== NADPH oxidase 4 (NOX4), Homo sapiens [E9PPP2] ==

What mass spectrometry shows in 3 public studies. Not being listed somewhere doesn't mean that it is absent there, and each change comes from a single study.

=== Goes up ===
  TGF-β for 48 h (samples labelled tgfb_1ug) vs untreated [primary human kidney proximal tubular epithelial cells (hTECs) expanded in culture]: 1.8× (n=3)
  TGF-β for 48 h (samples labelled tgfb_2ug) vs untreated [primary human kidney proximal tubular epithelial cells (hTECs) expanded in culture]: 1.7× (n=3)

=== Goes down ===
  LPS (24 h) vs untreated [differentiated polarized monolayers of human ARPE-19 cells]: 1.3× (n=3)

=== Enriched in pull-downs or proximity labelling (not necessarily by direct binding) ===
  NS2A BioID vs negative control [BioID proximity-labelled proteins from human T-REx HEK293 cells]: 12× (n=3)